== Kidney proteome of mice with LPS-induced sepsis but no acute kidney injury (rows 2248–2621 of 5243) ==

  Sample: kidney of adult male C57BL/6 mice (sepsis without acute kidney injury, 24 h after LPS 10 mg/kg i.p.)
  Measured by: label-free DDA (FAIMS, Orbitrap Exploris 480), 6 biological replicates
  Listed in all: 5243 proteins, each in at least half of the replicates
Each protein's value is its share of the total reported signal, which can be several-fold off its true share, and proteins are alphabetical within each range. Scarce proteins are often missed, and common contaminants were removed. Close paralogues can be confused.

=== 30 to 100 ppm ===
  Abi1, Abl interactor 1 [Q8CBW3]
  Adck1, AarF domain-containing protein kinase 1 [Q9D0L4]
  Akap12, A-kinase anchor protein 12 [Q9WTQ5]
  Ambp, Protein AMBP [Q07456]
  Ampd3, AMP deaminase 3 [O08739]
  Armc1, Armadillo repeat-containing protein 1 [Q9D7A8]
  Atp6v0d2, V-type proton ATPase subunit d 2 [Q80SY3]
  Bag6, Large proline-rich protein BAG6 [Q9Z1R2]
  Bcs1l, Mitochondrial chaperone BCS1 [Q9CZP5]
  Btf3, Transcription factor BTF3 [Q64152]
  Ccar1, Cell division cycle and apoptosis regulator protein 1 [Q8CH18]
  Cgn, Cingulin [P59242]
  Ckap4, Cytoskeleton-associated protein 4 [Q8BMK4]
  Clcnkb, Chloride channel protein ClC-Kb [Q9WUB6]
  Cnn1, Calponin-1 [Q08091]
  Cnot1, CCR4-NOT transcription complex subunit 1 [Q6ZQ08]
  Copz1, Coatomer subunit zeta-1 [P61924]
  Coro1a, Coronin-1A [O89053]
  Cpped1, Serine/threonine-protein phosphatase CPPED1 [Q8BFS6]
  Csnk1a1, Casein kinase I isoform alpha [Q8BK63]
  Dad1, Dolichyl-diphosphooligosaccharide--protein glycosyltransferase subunit DAD1 [P61804]
  Dcn, Decorin [P28654]
  Dpagt1, UDP-N-acetylglucosamine--dolichyl-phosphate N-acetylglucosaminephosphotransferase [P42867]
  Dpp7, Dipeptidyl peptidase 2 [Q9ET22]
  Efr3a, Protein EFR3 homolog A [Q8BG67]
  Eng, Endoglin [Q63961]
  Epn1, Epsin-1 [Q80VP1]
  Eva1a, Protein eva-1 homolog A [Q91WM6]
  Exoc1, Exocyst complex component 1 [Q8R3S6]
  Fbp2, Fructose-1,6-bisphosphatase isozyme 2 [P70695]
  Fdxr, NADPH:adrenodoxin oxidoreductase, mitochondrial [Q61578]
  Flot2, Flotillin-2 [Q60634]
  Fyco1, FYVE and coiled-coil domain-containing protein 1 [Q8VDC1]
  Gatd1, Glutamine amidotransferase-like class 1 domain-containing protein 1 [Q8BFQ8]
  Gda, Guanine deaminase [Q9R111]
  Gfpt1, Glutamine--fructose-6-phosphate aminotransferase [isomerizing] 1 [P47856]
  Grb2, Growth factor receptor-bound protein 2 [Q60631]
  Gusb, Beta-glucuronidase [P12265]
  Gys1, Glycogen [starch] synthase, muscle [Q9Z1E4]
  Hmgcs2, Hydroxymethylglutaryl-CoA synthase, mitochondrial [P54869]
  Ifih1, Interferon-induced helicase C domain-containing protein 1 [Q8R5F7]
  Ifit1, Antiviral innate immune response effector IFIT1 [Q64282]
  Igkv6-17, Immunoglobulin kappa chain variable 6-17 [P01633]
  Itprid2, Protein ITPRID2 [Q922B9]
  Jak1, Tyrosine-protein kinase JAK1 [P52332]
  Kap, Kidney androgen-regulated protein [P61110]
  Kpna4, Importin subunit alpha-3 [O35343]
  Lamtor1, Ragulator complex protein LAMTOR1 [Q9CQ22]
  Lmtk2, Serine/threonine-protein kinase LMTK2 [Q3TYD6]
  Lonp2, Lon protease homolog 2, peroxisomal [Q9DBN5]
  Lpcat3, Lysophospholipid acyltransferase 5 [Q91V01]
  Ly6a, Lymphocyte antigen 6A-2/6E-1 [P05533]
  Man1a1, Mannosyl-oligosaccharide 1,2-alpha-mannosidase IA [P45700]
  Manba, Beta-mannosidase [Q8K2I4]
  Manf, Mesencephalic astrocyte-derived neurotrophic factor [Q9CXI5]
  Map2k2, Dual specificity mitogen-activated protein kinase kinase 2 [Q63932]
  Memo1, Protein MEMO1 [Q91VH6]
  Mgst1, Microsomal glutathione S-transferase 1 [Q91VS7]
  Micos13, MICOS complex subunit MIC13 [Q8R404]
  Mindy1, Ubiquitin carboxyl-terminal hydrolase MINDY-1 [Q76LS9]
  Mogs, Mannosyl-oligosaccharide glucosidase [Q80UM7]
  Mrpl1, Large ribosomal subunit protein uL1m [Q99N96]
  Mrpl17, Large ribosomal subunit protein bL17m [Q9D8P4]
  Mrpl38, Large ribosomal subunit protein mL38 [Q8K2M0]
  Mrps26, Small ribosomal subunit protein mS26 [Q80ZS3]
  Mrps30, Large ribosomal subunit protein mL65 [Q9D0G0]
  Mrps35, Small ribosomal subunit protein mS35 [Q8BJZ4]
  Mrps6, Small ribosomal subunit protein bS6m [P58064]
  Mup20, Major urinary protein 20 [Q5FW60]
  Naa15, N-alpha-acetyltransferase 15, NatA auxiliary subunit [Q80UM3]
  Ndufaf1, Complex I intermediate-associated protein 30, mitochondrial [Q9CWX2]
  Nenf, Neudesin [Q9CQ45]
  Nfia, Nuclear factor 1 A-type [Q02780]
  Nmnat3, Nicotinamide/nicotinic acid mononucleotide adenylyltransferase 3 [Q99JR6]
  Nmt1, Glycylpeptide N-tetradecanoyltransferase 1 [O70310]
  Nsdhl, Sterol-4-alpha-carboxylate 3-dehydrogenase, decarboxylating [Q9R1J0]
  Nt5c, 5'(3')-deoxyribonucleotidase, cytosolic type [Q9JM14]
  Nudt21, Cleavage and polyadenylation specificity factor subunit 5 [Q9CQF3]
  Nudt7, Peroxisomal coenzyme A diphosphatase NUDT7 [Q99P30]
  Nup107, Nuclear pore complex protein Nup107 [Q8BH74]
  Nutf2, Nuclear transport factor 2 [P61971]
  Oxa1l, Mitochondrial inner membrane protein OXA1L [Q8BGA9]
  Pals1, Protein PALS1 [Q9JLB2]
  Pcmt1, Protein-L-isoaspartate(D-aspartate) O-methyltransferase [P23506]
  Pex19, Peroxisomal biogenesis factor 19 [Q8VCI5]
  Pgrmc2, Membrane-associated progesterone receptor component 2 [Q80UU9]
  Phgdh, D-3-phosphoglycerate dehydrogenase [Q61753]
  Plscr2, Phospholipid scramblase 2 [Q9DCW2]
  Ppm1h, Protein phosphatase 1H [Q3UYC0]
  Prkag1, 5'-AMP-activated protein kinase subunit gamma-1 [O54950]
  Prpf6, Pre-mRNA-processing factor 6 [Q91YR7]
  Ptpra, Receptor-type tyrosine-protein phosphatase alpha [P18052]
  Ptprf, Receptor-type tyrosine-protein phosphatase F [A2A8L5]
  Pxmp4, Peroxisomal membrane protein 4 [Q9JJW0]
  Rab3ip, Rab-3A-interacting protein [Q68EF0]
  Rab9a, Ras-related protein Rab-9A [Q9R0M6]
  Rad23a, UV excision repair protein RAD23 homolog A [P54726]
  Rbm8a, RNA-binding protein 8A [Q9CWZ3]
  Rragc, Ras-related GTP-binding protein C [Q99K70]
  Rras2, Ras-related protein R-Ras2 [P62071]
  Scfd2, Sec1 family domain-containing protein 2 [Q8BTY8]
  Scrn3, Secernin-3 [Q3TMH2]
  Sipa1l1, Signal-induced proliferation-associated 1-like protein 1 [Q8C0T5]
  Slc7a13, Solute carrier family 7 member 13 [Q91WN3]
  Snx7, Sorting nexin-7 [Q9CY18]
  Srsf4, Serine/arginine-rich splicing factor 4 [Q8VE97]
  Ssr1, Translocon-associated protein subunit alpha [Q9CY50]
  Stard10, START domain-containing protein 10 [Q9JMD3]
  Stt3b, Dolichyl-diphosphooligosaccharide--protein glycosyltransferase subunit STT3B [Q3TDQ1]
  Supv3l1, ATP-dependent RNA helicase SUPV3L1, mitochondrial [Q80YD1]
  Synpo, Synaptopodin [Q8CC35]
  Tbcb, Tubulin-folding cofactor B [Q9D1E6]
  Tbrg4, FAST kinase domain-containing protein 4 [Q91YM4]
  Tcea1, Transcription elongation factor A protein 1 [P10711]
  Tial1, Nucleolysin TIAR [P70318]
  Tiprl, TIP41-like protein [Q8BH58]
  Tmem9b, Transmembrane protein 9B [Q9JJR8]
  Tomm5, Mitochondrial import receptor subunit TOM5 homolog [B1AXP6]
  Trip12, E3 ubiquitin-protein ligase TRIP12 [G5E870]
  Ttll12, Tubulin--tyrosine ligase-like protein 12 [Q3UDE2]
  Urod, Uroporphyrinogen decarboxylase [P70697]
  Vasp, Vasodilator-stimulated phosphoprotein [P70460]
  Vps36, Vacuolar protein-sorting-associated protein 36 [Q91XD6]
  Vps45, Vacuolar protein sorting-associated protein 45 [P97390]
  Wdr11, WD repeat-containing protein 11 [Q8K1X1]
  Xpnpep3, Xaa-Pro aminopeptidase 3 [B7ZMP1]
  Znfx1, NFX1-type zinc finger-containing protein 1 [Q8R151]

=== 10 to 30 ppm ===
  Aamdc, Mth938 domain-containing protein [Q8R0P4]
  Abcf2, ATP-binding cassette sub-family F member 2 [Q99LE6]
  Abhd10, Palmitoyl-protein thioesterase ABHD10, mitochondrial [Q6PE15]
  Acp1, Low molecular weight phosphotyrosine protein phosphatase [Q9D358]
  Acsl5, Long-chain-fatty-acid--CoA ligase 5 [Q8JZR0]
  Acta2, Actin, aortic smooth muscle [P62737]
  Actl6a, Actin-like protein 6A [Q9Z2N8]
  Agfg1, Arf-GAP domain and FG repeat-containing protein 1 [Q8K2K6]
  Agtrap, Type-1 angiotensin II receptor-associated protein [Q9WVK0]
  Akap1, A-kinase anchor protein 1, mitochondrial [O08715]
  Akap8, A-kinase anchor protein 8 [Q9DBR0]
  Alg5, Dolichyl-phosphate beta-glucosyltransferase [Q9DB25]
  Antkmt, Adenine nucleotide translocase lysine N-methyltransferase [Q501J2]
  Araf, Serine/threonine-protein kinase A-Raf [P04627]
  Arfgap2, ADP-ribosylation factor GTPase-activating protein 2 [Q99K28]
  Arfgef2, Brefeldin A-inhibited guanine nucleotide-exchange protein 2 [A2A5R2]
  Arhgdib, Rho GDP-dissociation inhibitor 2 [Q61599]
  Arhgef1, Rho guanine nucleotide exchange factor 1 [Q61210]
  Aspscr1, Tether containing UBX domain for GLUT4 [Q8VBT9]
  Atp2b4, Plasma membrane calcium-transporting ATPase 4 [Q6Q477]
  Atxn2l, Ataxin-2-like protein [Q7TQH0]
  Bak1, Bcl-2 homologous antagonist/killer [O08734]
  Bcl2l13, Bcl-2-like protein 13 [P59017]
  Bmp2k, BMP-2-inducible protein kinase [Q91Z96]
  Cast, Calpastatin [P51125]
  Ccs, Copper chaperone for superoxide dismutase [Q9WU84]
  Cd81, CD81 antigen [P35762]
  Cers2, Ceramide synthase 2 [Q924Z4]
  Cert1, Ceramide transfer protein [Q9EQG9]
  Cfi, Complement factor I [Q61129]
  Cgref1, Cell growth regulator with EF hand domain protein 1 [Q8R1U2]
  Cisd2, CDGSH iron-sulfur domain-containing protein 2 [Q9CQB5]
  Cnrip1, CB1 cannabinoid receptor-interacting protein 1 [Q5M8N0]
  Cox15, Heme A synthase COX15 [Q8BJ03]
  Csnk2b, Casein kinase II subunit beta [P67871]
  Ctsl, Procathepsin L [P06797]
  Cwc15, Spliceosome-associated protein CWC15 homolog [Q9JHS9]
  Dars2, Aspartate--tRNA ligase, mitochondrial [Q8BIP0]
  Dazap1, DAZ-associated protein 1 [Q9JII5]
  Dctn4, Dynactin subunit 4 [Q8CBY8]
  Ddah2, Putative hydrolase DDAH2 [Q99LD8]
  Ddi2, Protein DDI1 homolog 2 [A2ADY9]
  Derl1, Derlin-1 [Q99J56]
  Dguok, Deoxyguanosine kinase, mitochondrial [Q9QX60]
  Dnajc8, DnaJ homolog subfamily C member 8 [Q6NZB0]
  Dock9, Dedicator of cytokinesis protein 9 [Q8BIK4]
  Dtymk, Thymidylate kinase [P97930]
  Dynll2, Dynein light chain 2, cytoplasmic [Q9D0M5]
  Ebp, 3-beta-hydroxysteroid-Delta(8),Delta(7)-isomerase [P70245]
  Eef1e1, Eukaryotic translation elongation factor 1 epsilon-1 [Q9D1M4]
  Eif2ak2, Interferon-induced, double-stranded RNA-activated protein kinase [Q03963]
  Eif2b2, Translation initiation factor eIF2B subunit beta [Q99LD9]
  Eif3j2, Eukaryotic translation initiation factor 3 subunit J-B [Q66JS6]
  Eif3m, Eukaryotic translation initiation factor 3 subunit M [Q99JX4]
  Elmo1, Engulfment and cell motility protein 1 [Q8BPU7]
  Elmod2, ELMO domain-containing protein 2 [Q8BGF6]
  Emc6, ER membrane protein complex subunit 6 [Q9CQW0]
  Emc8, ER membrane protein complex subunit 8 [O70378]
  Endog, Endonuclease G, mitochondrial [O08600]
  Epb42, Protein 4.2 [P49222]
  Eps8, Epidermal growth factor receptor kinase substrate 8 [Q08509]
  Erbin, Erbin [Q80TH2]
  Exoc3, Exocyst complex component 3 [Q6KAR6]
  Exoc5, Exocyst complex component 5 [Q3TPX4]
  Fabp5, Fatty acid-binding protein 5 [Q05816]
  Faf2, FAS-associated factor 2 [Q3TDN2]
  Fam234a, Protein FAM234A [Q8C0Z1]
  Fgf1, Fibroblast growth factor 1 [P61148]
  Fhip1b, FHF complex subunit HOOK-interacting protein 1B [Q3U2I3]
  Fhit, Bis(5'-adenosyl)-triphosphatase [O89106]
  Fkbp8, Peptidyl-prolyl cis-trans isomerase FKBP8 [O35465]
  Fkbp9, Peptidyl-prolyl cis-trans isomerase FKBP9 [Q9Z247]
  Frmd8, FERM domain-containing protein 8 [Q3UFK8]
  Fscn1, Fascin [Q61553]
  Fuom, Fucose mutarotase [Q8R2K1]
  Fxn, Frataxin, mitochondrial [O35943]
  Gchfr, GTP cyclohydrolase 1 feedback regulatory protein [P99025]
  Gde1, Glycerophosphodiester phosphodiesterase 1 [Q9JL56]
  Gga1, ADP-ribosylation factor-binding protein GGA1 [Q8R0H9]
  Ggact, Gamma-glutamylaminecyclotransferase [Q923B0]
  Gmppa, Mannose-1-phosphate guanylyltransferase regulatory subunit alpha [Q922H4]
  Gpld1, Phosphatidylinositol-glycan-specific phospholipase D [O70362]
  Gprc5c, G-protein coupled receptor family C group 5 member C [Q8K3J9]
  Gramd1b, Protein Aster-B [Q80TI0]
  Gsk3b, Glycogen synthase kinase-3 beta [Q9WV60]
  H1-0, Histone H1.0 [P10922]
  H1-4, Histone H1.4 [P43274]
  Hmbs, Porphobilinogen deaminase [P22907]
  Hmox2, Heme oxygenase 2 [O70252]
  Hpd, 4-hydroxyphenylpyruvate dioxygenase [P49429]
  Hspa12b, Heat shock 70 kDa protein 12B [Q9CZJ2]
  Ilf2, Interleukin enhancer-binding factor 2 [Q9CXY6]
  Inhca, Inhibitor of carbonic anhydrase [Q9DBD0]
  Ipo7, Importin-7 [Q9EPL8]
  Itgb5, Integrin beta-5 [O70309]
  Itih5, Inter-alpha-trypsin inhibitor heavy chain H5 [Q8BJD1]
  Kcnj10, ATP-sensitive inward rectifier potassium channel 10 [Q9JM63]
  Ktn1, Kinectin [Q61595]
  L3hypdh, Trans-L-3-hydroxyproline dehydratase [Q9CXA2]
  Lamtor3, Ragulator complex protein LAMTOR3 [O88653]
  Lancl1, Glutathione S-transferase LANCL1 [O89112]
  Larp4b, La-related protein 4B [Q6A0A2]
  Lclat1, Lysocardiolipin acyltransferase 1 [Q3UN02]
  Letmd1, LETM1 domain-containing protein 1 [Q924L1]
  Luc7l3, Luc7-like protein 3 [Q5SUF2]
  Man2b1, Lysosomal alpha-mannosidase [O09159]
  Mapk3, Mitogen-activated protein kinase 3 [Q63844]
  Mapre3, Microtubule-associated protein RP/EB family member 3 [Q6PER3]
  Marcks, Myristoylated alanine-rich C-kinase substrate [P26645]
  Mark2, Serine/threonine-protein kinase MARK2 [Q05512]
  Mcts1, Malignant T-cell-amplified sequence 1 [Q9DB27]
  Mecp2, Methyl-CpG-binding protein 2 [Q9Z2D6]
  Mfn2, Mitofusin-2 [Q80U63]
  Mpp7, MAGUK p55 subfamily member 7 [Q8BVD5]
  Mpv17, Mitochondrial inner membrane protein Mpv17 [P19258]
  Mrpl11, Large ribosomal subunit protein uL11m [Q9CQF0]
  Mrpl19, Large ribosomal subunit protein bL19m [Q9D338]
  Mrpl49, Large ribosomal subunit protein mL49 [Q9CQ40]
  Mrps10, Small ribosomal subunit protein uS10m [Q80ZK0]
  Mrps2, Small ribosomal subunit protein uS2m [Q924T2]
  Mrps25, Small ribosomal subunit protein mS25 [Q9D125]
  Mrps7, Small ribosomal subunit protein uS7m [Q80X85]
  Mthfs, 5-formyltetrahydrofolate cyclo-ligase [Q9D110]
  Mtif2, Translation initiation factor IF-2, mitochondrial [Q91YJ5]
  Mtrex, Exosome RNA helicase MTR4 [Q9CZU3]
  Mup3, Major urinary protein 3 [P04939]
  Nans, N-acetylneuraminate-9-phosphate synthase [Q99J77]
  Nap1l1, Nucleosome assembly protein 1-like 1 [P28656]
  Nat2, Arylamine N-acetyltransferase 2 [P50295]
  Ncstn, Nicastrin [P57716]
  Nedd8, Ubiquitin-like protein NEDD8 [P29595]
  Nfkb1, Nuclear factor NF-kappa-B p105 subunit [P25799]
  Niban1, Protein Niban 1 [Q3UW53]
  Nudt5, ADP-sugar pyrophosphatase [Q9JKX6]
  Numb, Protein numb homolog [Q9QZS3]
  Nup98, Nuclear pore complex protein Nup98-Nup96 [Q6PFD9]
  Odr4, Protein odr-4 homolog [Q4PJX1]
  Oga, Protein O-GlcNAcase [Q9EQQ9]
  Osbpl6, Oxysterol-binding protein-related protein 6 [Q8BXR9]
  P06330, Ig heavy chain V region AC38 205.12
  Pacsin3, Protein kinase C and casein kinase II substrate protein 3 [Q99JB8]
  Palm, Paralemmin-1 [Q9Z0P4]
  Pawr, PRKC apoptosis WT1 regulator protein [Q925B0]
  Pdk1, [Pyruvate dehydrogenase (acetyl-transferring)] kinase isozyme 1, mitochondrial [Q8BFP9]
  Pea15, Astrocytic phosphoprotein PEA-15 [Q62048]
  Pex11b, Peroxisomal membrane protein 11B [Q9Z210]
  Pex16, Peroxisomal membrane protein PEX16 [Q91XC9]
  Pex5, Peroxisomal targeting signal 1 receptor [O09012]
  Phf5a, PHD finger-like domain-containing protein 5A [P83870]
  Pik3c2a, Phosphatidylinositol 4-phosphate 3-kinase C2 domain-containing subunit alpha [Q61194]
  Pip4k2a, Phosphatidylinositol 5-phosphate 4-kinase type-2 alpha [O70172]
  Plin3, Perilipin-3 [Q9DBG5]
  Polr2b, DNA-directed RNA polymerase II subunit RPB2 [Q8CFI7]
  Ppic, Peptidyl-prolyl cis-trans isomerase C [P30412]
  Ppp1cb, Serine/threonine-protein phosphatase PP1-beta catalytic subunit [P62141]
  Ppp1r1a, Protein phosphatase 1 regulatory subunit 1A [Q9ERT9]
  Ppp3ca, Protein phosphatase 3 catalytic subunit alpha [P63328]
  Preb, Guanine nucleotide-exchange factor SEC12 [Q9WUQ2]
  Prkdc, DNA-dependent protein kinase catalytic subunit [P97313]
  Prmt5, Protein arginine N-methyltransferase 5 [Q8CIG8]
  Prpf40a, Pre-mRNA-processing factor 40 homolog A [Q9R1C7]
  Psme4, Proteasome activator complex subunit 4 [Q5SSW2]
  Psmg2, Proteasome assembly chaperone 2 [Q9EST4]
  Psph, Phosphoserine phosphatase [Q99LS3]
  Ptbp3, Polypyrimidine tract-binding protein 3 [Q8BHD7]
  Ptpn11, Tyrosine-protein phosphatase non-receptor type 11 [P35235]
  Ptpn23, Tyrosine-protein phosphatase non-receptor type 23 [Q6PB44]
  Qsox1, Sulfhydryl oxidase 1 [Q8BND5]
  Rab24, Ras-related protein Rab-24 [P35290]
  Rab5a, Ras-related protein Rab-5A [Q9CQD1]
  Rap1gds1, Rap1 GTPase-GDP dissociation stimulator 1 [E9Q912]
  Rbbp7, Histone-binding protein RBBP7 [Q60973]
  Rcn2, Reticulocalbin-2 [Q8BP92]
  Rpl34, Large ribosomal subunit protein eL34 [Q9D1R9]
  Rpl35, Large ribosomal subunit protein uL29 [Q6ZWV7]
  Rpl37a, Large ribosomal subunit protein eL43 [P61514]
  Rpl38, Large ribosomal subunit protein eL38 [Q9JJI8]
  Rpl4, Large ribosomal subunit protein uL4 [Q9D8E6]
  Rps6, Small ribosomal subunit protein eS6 [P62754]
  S100a13, Protein S100-A13 [P97352]
  Scamp1, Secretory carrier-associated membrane protein 1 [Q8K021]
  Scamp2, Secretory carrier-associated membrane protein 2 [Q9ERN0]
  Sco2, Protein SCO2 homolog, mitochondrial [Q8VCL2]
  Scyl2, SCY1-like protein 2 [Q8CFE4]
  Sf1, Splicing factor 1 [Q64213]
  Sfxn2, Sideroflexin-2 [Q925N2]
  Sirt2, NAD-dependent protein deacetylase sirtuin-2 [Q8VDQ8]
  Skt, Sickle tail protein [A2AQ25]
  Slc22a5, Organic cation/carnitine transporter 2 [Q9Z0E8]
  Slc25a51, Mitochondrial nicotinamide adenine dinucleotide transporter SLC25A51 [Q5HZI9]
  Slc30a7, Zinc transporter 7 [Q9JKN1]
  Slc44a4, Choline transporter-like protein 4 [Q91VA1]
  Slc5a10, Sodium/mannose cotransporter SLC5A10 [Q5SWY8]
  Slc5a11, Sodium/myo-inositol cotransporter 2 [Q8K0E3]
  Slc5a3, Sodium/myo-inositol cotransporter [Q9JKZ2]
  Slc9a3, Sodium/hydrogen exchanger 3 [G3X939]
  Slk, STE20-like serine/threonine-protein kinase [O54988]
  Snu13, NHP2-like protein 1 [Q9D0T1]
  Son, Protein SON [Q9QX47]
  Spcs2, Signal peptidase complex subunit 2 [Q9CYN2]
  Spcs3, Signal peptidase complex subunit 3 [Q6ZWQ7]
  Spryd4, SPRY domain-containing protein 4 [Q91WK1]
  Srp9, Signal recognition particle 9 kDa protein [P49962]
  Srsf5, Serine/arginine-rich splicing factor 5 [O35326]
  Srsf9, Serine/arginine-rich splicing factor 9 [Q9D0B0]
  Stag1, Cohesin subunit SA-1 [Q9D3E6]
  Stam2, Signal transducing adapter molecule 2 [O88811]
  Stard5, StAR-related lipid transfer protein 5 [Q9EPQ7]
  Strn3, Striatin-3 [Q9ERG2]
  Supt16h, FACT complex subunit SPT16 [Q920B9]
  Supt5h, Transcription elongation factor SPT5 [O55201]
  Tango2, Transport and Golgi organization 2 homolog [P54797]
  Tbc1d13, TBC1 domain family member 13 [Q8R3D1]
  Tes, Testin [P47226]
  Thoc2, THO complex subunit 2 [B1AZI6]
  Timm29, Mitochondrial import inner membrane translocase subunit Tim29 [Q8BGX2]
  Tm9sf4, Transmembrane 9 superfamily member 4 [Q8BH24]
  Tmcc3, Transmembrane and coiled-coil domain protein 3 [Q8R310]
  Tmco1, Calcium load-activated calcium channel [Q921L3]
  Tmem214, Transmembrane protein 214 [Q8BM55]
  Tmem43, Transmembrane protein 43 [Q9DBS1]
  Tmx1, Thioredoxin-related transmembrane protein 1 [Q8VBT0]
  Tmx3, Protein disulfide-isomerase TMX3 [Q8BXZ1]
  Tns3, Tensin-3 [Q5SSZ5]
  Tom1, Target of Myb1 membrane trafficking protein [O88746]
  Trpv4, Transient receptor potential cation channel subfamily V member 4 [Q9EPK8]
  Ttc36, Tetratricopeptide repeat protein 36 [Q8VBW8]
  Txndc12, Thioredoxin domain-containing protein 12 [Q9CQU0]
  Uaca, Uveal autoantigen with coiled-coil domains and ankyrin repeats [Q8CGB3]
  Uba3, NEDD8-activating enzyme E1 catalytic subunit [Q8C878]
  Uba6, Ubiquitin-like modifier-activating enzyme 6 [Q8C7R4]
  Ufl1, E3 UFM1-protein ligase 1 [Q8CCJ3]
  Umps, Uridine 5'-monophosphate synthase [P13439]
  Usp47, Ubiquitin carboxyl-terminal hydrolase 47 [Q8BY87]
  Vac14, Protein VAC14 homolog [Q80WQ2]
  Vbp1, Prefoldin subunit 3 [P61759]
  Vps11, Vacuolar protein sorting-associated protein 11 homolog [Q91W86]
  Vps26b, Vacuolar protein sorting-associated protein 26B [Q8C0E2]
  Vps28, Vacuolar protein sorting-associated protein 28 homolog [Q9D1C8]
  Vps35l, VPS35 endosomal protein-sorting factor-like [Q8BWQ6]
  Vps51, Vacuolar protein sorting-associated protein 51 homolog [Q3UVL4]
  Vti1b, Vesicle transport through interaction with t-SNAREs homolog 1B [O88384]
  Wdr81, WD repeat-containing protein 81 [Q5ND34]
  Xrcc5, X-ray repair cross-complementing protein 5 [P27641]
  Zbtb20, Zinc finger and BTB domain-containing protein 20 [Q8K0L9]
  Zfpl1, Zinc finger protein-like 1 [Q9DB43]
  Znf326, DBIRD complex subunit ZNF326 [O88291]